# GM2 d36:1

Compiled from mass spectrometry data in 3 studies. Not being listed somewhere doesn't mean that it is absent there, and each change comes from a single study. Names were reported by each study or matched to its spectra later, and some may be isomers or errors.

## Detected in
HEK293 cells (Homo sapiens)	1 study
RCC4 cells (Homo sapiens)	1 study
brain (Mus musculus)	1 study